Title: Effect of cytidine deaminase loss on nucleotides in mouse Panc02 pancreatic cancer cells

Cytidine deaminase (CDA) converts cytidine into uridine in the pyrimidine salvage pathway. In Panc02 mouse pancreatic cancer cells, Cda was disrupted with a doxycycline-inducible CRISPR/Cas9 system and compared with cells carrying a non-targeting guide. Both were grown for two days in medium with a high concentration of added cytidine, and a targeted panel of nucleotides and nucleosides was measured.

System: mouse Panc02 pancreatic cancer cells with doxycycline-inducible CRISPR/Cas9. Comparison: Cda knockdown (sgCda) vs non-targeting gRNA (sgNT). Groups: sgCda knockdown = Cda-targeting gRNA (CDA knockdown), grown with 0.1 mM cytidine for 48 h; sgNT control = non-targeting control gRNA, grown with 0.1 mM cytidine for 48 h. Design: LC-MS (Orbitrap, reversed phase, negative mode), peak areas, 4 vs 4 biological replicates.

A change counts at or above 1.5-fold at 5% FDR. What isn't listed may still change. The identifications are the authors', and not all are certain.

Of 12 compounds tested, none was higher and 1 lower in “sgCda knockdown” than in “sgNT control”.

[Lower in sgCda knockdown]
  Uridine | 3.1×, 4/4 agree, q=0.005

Uridine, the direct product of CDA, falls clearly. That fits less cytidine being deaminated once the enzyme is lost. The cytidine added to the medium was far above physiological levels, which likely exaggerates how much this route feeds the uridine pool.